**Dolichyl-diphosphooligosaccharide--protein glycosyltransferase subunit 1A (OST1A) in Oryza sativa**

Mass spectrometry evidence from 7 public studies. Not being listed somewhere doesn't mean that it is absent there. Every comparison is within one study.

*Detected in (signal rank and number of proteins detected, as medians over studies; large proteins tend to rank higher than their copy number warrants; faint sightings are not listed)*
- seed | #930 of 6000 (1 study)
- leaf (Oryza sativa with Magnaporthe oryzae) | #580 of 2300 (1 study)
- leaf | #970 of 6200 (5 studies, 920 to 2300)
- shoot | #1200 of 4300 (1 study)
- shoot (Oryza sativa with Rhizoctonia solani) | #1200 of 4300 (1 study)
- seedling | #2600 of 4200 (1 study)

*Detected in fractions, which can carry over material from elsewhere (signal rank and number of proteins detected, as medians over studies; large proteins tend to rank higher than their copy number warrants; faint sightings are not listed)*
- shoot, extracellular vesicles | #1100 of 3900 (1 study)